## Phosphatidylcholine species in mock-infected human umbilical vein endothelial cells

Subconfluent primary human umbilical vein endothelial cells were grown in endothelial growth medium with 10% fetal bovine serum and mock-infected, then harvested at 96 hours alongside cytomegalovirus-infected cultures. Phosphatidylcholine (PC) species were measured by reverse-phase LC-MS/MS and are named by total tail carbons and double bonds.

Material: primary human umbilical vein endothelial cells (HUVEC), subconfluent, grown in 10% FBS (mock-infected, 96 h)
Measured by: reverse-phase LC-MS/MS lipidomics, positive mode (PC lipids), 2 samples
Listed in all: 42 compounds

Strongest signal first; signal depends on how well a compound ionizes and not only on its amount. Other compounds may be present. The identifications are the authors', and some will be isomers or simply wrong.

| Rank | Metabolite |
| --- | --- |
| 1 | PC 34:1 |
| 2 | PC 32:1 |
| 3 | PC 36:2 |
| 4 | PC 34:2 |
| 5 | PC 32:0 |
| 6 | PC 36:1 |
| 7 | PC 30:0 |
| 8 | PC 32:2 |
| 9 | PC 36:3 |
| 10 | PC 34:0 |
| 11 | PC 38:3 |
| 12 | PC 38:5 |
| 13 | PC 36:4 |
| 14 | PC 38:4 |
| 15 | PC 34:3 |
| 16 | PC 40:4 |
| 17 | PC 40:5 |
| 18 | PC 40:3 |
| 19 | PC 36:5 |
| 20 | PC 38:6 |
| 21 | PC 40:7 |
| 22 | PC 38:1 |
| 23 | PC 34:4 |
| 24 | PC 40:2 |
| 25 | PC 42:4 |
| 26 | PC 42:6 |
| 27 | PC 42:5 |
| 28 | PC 42:3 |
| 29 | PC 42:2 |
| 30 | PC 28:1 |
| 31 | PC 42:1 |
| 32 | PC 44:5 |
| 33 | PC 44:6 |
| 34 | PC 44:2 |
| 35 | PC 44:1 |
| 36 | PC 46:5 |
| 37 | PC 46:4 |
| 38 | PC 46:3 |
| 39 | PC 46:2 |
| 40 | PC 48:6 |
| 41 | PC 48:5 |
| 42 | PC 48:4 |

PC 34:1, PC 32:1 and PC 36:2 give the strongest signal. Species with very long chain tails (44 carbons or more) are detected only at trace levels. Each culture was extracted as duplicate wells, so the replicates are not all independent samples.